**Liver sphingolipids in human cirrhosis compared with normal liver**

Liver biopsies taken during surgery from patients with cirrhosis, the end stage of chronic liver injury, were compared with biopsies showing normal histology. Sphingolipids were measured by targeted mass spectrometry. In cirrhosis, fibrous scar replaces much of the hepatocyte mass.

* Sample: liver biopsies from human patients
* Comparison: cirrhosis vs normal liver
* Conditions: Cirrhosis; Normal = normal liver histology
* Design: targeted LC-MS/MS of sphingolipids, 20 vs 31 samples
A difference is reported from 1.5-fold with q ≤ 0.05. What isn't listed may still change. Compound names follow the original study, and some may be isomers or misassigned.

Of 97 compounds compared, 2 were higher and 10 lower in “Cirrhosis” than in “Normal”.

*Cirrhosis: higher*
metabolite	factor	consistent replicates
GalCer 18:1;O2/26:1	2.1-fold	16/19
SM 18:0;O2/16:0	1.7-fold	20/20

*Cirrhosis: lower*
name	factor	consistent replicates
Sphingosine 1-phosphate	3.2-fold	19/20
Cer 18:1;O2/22:0	2.3-fold	18/20
Cer with a 18:0 acyl chain	2.2-fold	18/20
Cer 18:0;O/18:0	2.1-fold	19/20
Cer 18:1;O2/24:0	1.9-fold	18/20
Cer with a 20:0 acyl chain	1.8-fold	17/20
Cer 18:0;O/20:0	1.8-fold	17/20
Cer with a 18:1 acyl chain	1.8-fold	16/20
Cer 18:0;O/22:0	1.8-fold	18/20
SM 18:1;O2/18:1	1.6-fold	17/20

Ceramides fall broadly, including long-chain, dihydro and 1-deoxy forms, and sphingosine 1-phosphate shows the largest drop. Part of this may reflect the replacement of hepatocytes by fibrous tissue and not changes within each cell.